# Arabidopsis thaliana GRF12 14-3-3-like protein GF14 iota

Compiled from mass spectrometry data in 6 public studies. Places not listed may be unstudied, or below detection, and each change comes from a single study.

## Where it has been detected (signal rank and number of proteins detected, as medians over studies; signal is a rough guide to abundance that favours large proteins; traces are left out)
• mature pollen	#1000 of 3700 (1 study)
• root	#1600 of 6200 (2 studies, 1400 to 1800)

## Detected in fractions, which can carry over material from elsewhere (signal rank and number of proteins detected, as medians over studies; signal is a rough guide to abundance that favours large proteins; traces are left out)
• pollen, mitochondria	#220 of 880 (1 study)

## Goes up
• G. diazotrophicus PAL5 volatiles (21 days) vs no volatiles, in roots of Arabidopsis thaliana seedlings: 1.6× (n=3)
• carbon starvation vs control with carbon, in Arabidopsis thaliana Col-0 plants: 2× (n=4)